# Chlorocebus sabaeus Tousled like kinase 2 (TLK2)

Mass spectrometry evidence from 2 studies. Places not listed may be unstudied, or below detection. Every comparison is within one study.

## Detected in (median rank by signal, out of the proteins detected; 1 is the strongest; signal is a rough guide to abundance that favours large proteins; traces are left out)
- COS-7 cells [rank 3000 of 7900 (1 study)]
- Vero E6 cells (Chlorocebus sabaeus with Severe acute respiratory syndrome coronavirus 2) [rank 3700 of 6100 (1 study)]
- Vero E6 cells [rank 4000 of 6100 (1 study)]